# A0A287IF50 (Uncharacterized protein) in Hordeum vulgare

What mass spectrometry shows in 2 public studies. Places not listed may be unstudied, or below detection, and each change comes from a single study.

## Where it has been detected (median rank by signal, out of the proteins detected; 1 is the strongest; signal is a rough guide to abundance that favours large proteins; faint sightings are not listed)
  root — #480 of 1900 (1 study)
  shoot — #980 of 1800 (1 study)
  root tip — #2700 of 3900 (1 study)

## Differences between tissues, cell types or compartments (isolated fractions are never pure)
  shoot vs root, untreated, in Hordeum vulgare: 1.9× lower (n=3)